== RPN13 (26S proteasome regulatory subunit RPN13) in Arabidopsis thaliana ==

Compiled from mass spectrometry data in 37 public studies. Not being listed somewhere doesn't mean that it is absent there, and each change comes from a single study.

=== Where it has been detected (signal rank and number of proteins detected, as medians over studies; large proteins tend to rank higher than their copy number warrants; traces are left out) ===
  mature pollen | rank 1500 of 3700 (1 study)
  seedling | rank 1700 of 4300 (15 studies, middle half 1300 to 2300)
  cell suspension culture | rank 2100 of 4800 (1 study)
  whole plant | rank 2100 of 4600 (4 studies, 1500 to 2600)
  shoot | rank 2100 of 4400 (3 studies, 1800 to 2700)
  root | rank 2300 of 4800 (5 studies, 1700 to 3400)
  leaf | rank 2200 of 4300 (1 study)
  cultured cells | rank 2500 of 5100 (2 studies, 2300 to 2700)
  leaf epidermis | rank 2200 of 3700 (1 study)
  seed | rank 3200 of 7800 (1 study)
  rosette | rank 2300 of 3800 (3 studies, 990 to 2400)

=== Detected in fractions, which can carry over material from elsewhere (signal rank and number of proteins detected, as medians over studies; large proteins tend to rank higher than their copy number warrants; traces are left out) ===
  cell suspension culture, soluble fraction | rank 1200 of 6000 (1 study)

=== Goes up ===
  pNHP1 line vs wild type — leaves of 28-day-old Arabidopsis thaliana plants — 5.9x (n=3)
  Cvi-0 vs Col-0, imbibed seeds, polysomal fraction — seeds of Arabidopsis thaliana accession Cvi-0 vs seeds of Arabidopsis thaliana accession Col-0 — 2.5x (n=3)
  72 h white light vs 0 h (etiolated) — whole seedlings of Arabidopsis thaliana Col-0 grown 3 days in the dark — 1.5x (n=3)